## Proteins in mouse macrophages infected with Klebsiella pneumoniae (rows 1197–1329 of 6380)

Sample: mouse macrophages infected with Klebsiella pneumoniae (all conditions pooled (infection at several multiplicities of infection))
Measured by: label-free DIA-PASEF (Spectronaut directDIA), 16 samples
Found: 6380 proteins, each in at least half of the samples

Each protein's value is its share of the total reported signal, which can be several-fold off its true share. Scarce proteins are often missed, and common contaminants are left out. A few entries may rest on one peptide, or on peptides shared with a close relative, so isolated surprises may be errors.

| gene | description | share (ppm) |
| --- | --- | --- |
| Atp6v1b1 | V-type proton ATPase subunit B, kidney isoform | 110 |
| Psip1 | PC4 and SFRS1-interacting protein | 110 |
| Tbc1d15 | TBC1 domain family member 15 | 110 |
| Spcs1 | Signal peptidase complex subunit 1 | 110 |
| Msh6 | DNA mismatch repair protein Msh6 | 110 |
| Rfc3 | Replication factor C subunit 3 | 110 |
| Pkn1 | Serine/threonine-protein kinase N1 | 100 |
| Apip | Methylthioribulose-1-phosphate dehydratase | 100 |
| Taok3 | Serine/threonine-protein kinase TAO3 | 100 |
| Itga4 | Integrin alpha-4 | 100 |
| Gtf2f2 | General transcription factor IIF subunit 2 | 100 |
| Coro7 | Coronin-7 | 100 |
| Wdr36 | WD repeat domain 36 | 100 |
| Kpna1 | Importin subunit alpha-5 | 100 |
| Rraga | Ras-related GTP-binding protein A | 100 |
| Dars2 | Aspartate--tRNA ligase, mitochondrial | 100 |
| Ranbp3 | Ran-binding protein 3 | 100 |
| Hspa4l | Heat shock 70 kDa protein 4L | 100 |
| Atp5mj | ATP synthase F(0) complex subunit j, mitochondrial | 100 |
| Nle1 | Notchless protein homolog 1 | 100 |
| Srp54 | Signal recognition particle subunit SRP54 | 100 |
| Usp7 | Ubiquitin carboxyl-terminal hydrolase 7 | 100 |
| Rrp1b | Ribosomal RNA processing protein 1 homolog B | 100 |
| Ufd1 | Ubiquitin recognition factor in ER-associated degradation protein 1 | 100 |
| Rap2a | Ras-related protein Rap-2a | 100 |
| Raver1 | Ribonucleoprotein PTB-binding 1 | 100 |
| Arpc5l | Actin-related protein 2/3 complex subunit 5-like protein | 100 |
| Tpm2 | Tropomyosin beta chain | 100 |
| Bckdha | 2-oxoisovalerate dehydrogenase subunit alpha | 100 |
| Ddx18 | ATP-dependent RNA helicase DDX18 | 100 |
| Mavs | Mitochondrial antiviral-signaling protein | 100 |
| Acsl3 | Fatty acid CoA ligase Acsl3 | 100 |
| Supt6h | Transcription elongation factor SPT6 | 100 |
| Twf2 | Twinfilin-2 | 100 |
| Pus1 | Pseudouridylate synthase 1 homolog | 100 |
| Myo1c | Unconventional myosin-Ic | 100 |
| Rrbp1 | Ribosome-binding protein 1 | 100 |
| Dnaja1 | DnaJ homolog subfamily A member 1 | 100 |
| Actl6a | Actin-like protein 6A | 100 |
| Ap2a2 | AP-2 complex subunit alpha-2 | 100 |
| Smarca1 | SWI/SNF-related matrix-associated actin-dependent regulator of chromatin subfamily A member 1 | 100 |
| Sart1 | U4/U6.U5 tri-snRNP-associated protein 1 | 100 |
| Ergic1 | Endoplasmic reticulum-Golgi intermediate compartment protein 1 | 100 |
| Dctn3 | Dynactin subunit 3 | 100 |
| Dnajc7 | DnaJ homolog subfamily C member 7 | 100 |
| Rrp12 | RRP12-like protein | 100 |
| Itgb1 | Integrin beta-1 | 100 |
| Eloc | Elongin-C | 100 |
| Tubb1 | Tubulin beta-1 chain | 100 |
| Tbl3 | Transducin beta-like protein 3 | 100 |
| Mrpl22 | Large ribosomal subunit protein uL22m | 100 |
| Eml2 | Echinoderm microtubule-associated protein-like 2 | 100 |
| Hnrnph2 | Heterogeneous nuclear ribonucleoprotein H2 | 100 |
| Abr | Active breakpoint cluster region-related protein | 99 |
| Psmg1 | Proteasome assembly chaperone 1 | 99 |
| Tpm1 | Tropomyosin 1, alpha | 99 |
| Rprd2 | Regulation of nuclear pre-mRNA domain-containing protein 2 | 99 |
| Bag6 | Large proline-rich protein BAG6 | 99 |
| Igsf8 | Immunoglobulin superfamily member 8 | 99 |
| Smc3 | Structural maintenance of chromosomes protein 3 | 99 |
| Slk | STE20-like serine/threonine-protein kinase | 99 |
| Dap3 | Small ribosomal subunit protein mS29 | 99 |
| Rfc2 | Replication factor C subunit 2 | 99 |
| Smpdl3b | Acid sphingomyelinase-like phosphodiesterase 3b | 99 |
| Smchd1 | Structural maintenance of chromosomes flexible hinge domain-containing protein 1 | 99 |
| Pdcl3 | Phosducin-like protein 3 | 99 |
| Mrps33 | Small ribosomal subunit protein mS33 | 98 |
| Acaca | Acetyl-CoA carboxylase 1 | 98 |
| Pold1 | DNA polymerase delta catalytic subunit | 98 |
| Pals2 | Protein PALS2 | 98 |
| Arf6 | ADP-ribosylation factor 6 | 98 |
| Usp9x | Ubiquitin carboxyl-terminal hydrolase 9X | 98 |
| Lsm6 | U6 snRNA-associated Sm-like protein LSm6 | 98 |
| Psmg3 | Proteasome assembly chaperone 3 | 98 |
| Snrpg | Small nuclear ribonucleoprotein G | 98 |
| Nomo1 | BOS complex subunit NOMO1 | 98 |
| Gpx1 | Glutathione peroxidase 1 | 98 |
| Ube2c | Ubiquitin-conjugating enzyme E2 C | 98 |
| Gtf2f1 | General transcription factor IIF subunit 1 | 98 |
| Nol11 | Nucleolar protein 11 | 98 |
| Gclc | Glutamate--cysteine ligase catalytic subunit | 97 |
| Rpa3 | Replication protein A 14 kDa subunit | 97 |
| Emc6 | ER membrane protein complex subunit 6 | 97 |
| Plxnb2 | Plexin-B2 | 97 |
| Polr2a | DNA-directed RNA polymerase II subunit RPB1 | 97 |
| Gstz1 | Maleylacetoacetate isomerase | 97 |
| Lsm8 | U6 snRNA-associated Sm-like protein LSm8 | 97 |
| Sms | Spermine synthase | 97 |
| Ddx41 | Probable ATP-dependent RNA helicase DDX41 | 97 |
| Npepl1 | Probable aminopeptidase NPEPL1 | 97 |
| H1-2 | Histone H1.2 | 97 |
| Map3k6 | Mitogen-activated protein kinase kinase kinase 6 | 96 |
| Smu1 | WD40 repeat-containing protein SMU1 | 96 |
| Eea1 | Early endosome antigen 1 | 96 |
| Krr1 | KRR1 small subunit processome component homolog | 96 |
| Rexo2 | Oligoribonuclease, mitochondrial | 96 |
| Sec23ip | SEC23-interacting protein | 96 |
| Nup155 | Nuclear pore complex protein Nup155 | 96 |
| Impa2 | Inositol monophosphatase 2 | 96 |
| Afg3l2 | Mitochondrial inner membrane m-AAA protease component AFG3L2 | 95 |
| Aco1 | Cytoplasmic aconitate hydratase | 95 |
| Msto1 | Protein misato homolog 1 | 95 |
| Cdk2 | Cyclin-dependent kinase 2 | 95 |
| Psmb3 | Proteasome subunit beta type-3 | 95 |
| Pycr2 | Pyrroline-5-carboxylate reductase 2 | 95 |
| Ap1g2 | AP-1 complex subunit gamma-like 2 | 95 |
| Timm13 | Mitochondrial import inner membrane translocase subunit Tim13 | 95 |
| Kif2c | Kinesin-like protein KIF2C | 95 |
| Gsdmd | Gasdermin-D | 95 |
| Slc25a20 | Mitochondrial carnitine/acylcarnitine carrier protein | 95 |
| Banf1 | Barrier-to-autointegration factor | 95 |
| Tbrg4 | FAST kinase domain-containing protein 4 | 95 |
| Exosc10 | Exosome complex component 10 | 95 |
| Mtpn | Myotrophin | 94 |
| Mrpl21 | Large ribosomal subunit protein bL21m | 94 |
| Slc25a1 | Tricarboxylate transport protein, mitochondrial | 94 |
| Cryz | Quinone oxidoreductase | 93 |
| Aldh3b1 | Aldehyde dehydrogenase family 3 member B1 | 93 |
| Pycr3 | Pyrroline-5-carboxylate reductase 3 | 93 |
| Ctsa | Lysosomal protective protein | 93 |
| Stt3a | Dolichyl-diphosphooligosaccharide--protein glycosyltransferase subunit STT3A | 93 |
| Ifi207 | Interferon activated gene 207 | 93 |
| Eif2b4 | Translation initiation factor eIF2B subunit delta | 93 |
| Cdc123 | Translation initiation factor eIF2 assembly protein | 93 |
| Haus4 | HAUS augmin-like complex subunit 4 | 93 |
| Mrc1 | Macrophage mannose receptor 1 | 93 |
| Ly9 | T-lymphocyte surface antigen Ly-9 | 93 |
| Mrps34 | Small ribosomal subunit protein mS34 | 93 |
| Lamtor1 | Ragulator complex protein LAMTOR1 | 93 |
| Larp4 | La ribonucleoprotein 4 | 93 |
| Elp2 | Elongator complex protein 2 | 93 |
| Fkbp9 | Peptidyl-prolyl cis-trans isomerase FKBP9 | 93 |
| Arhgef1 | Rho guanine nucleotide exchange factor 1 | 93 |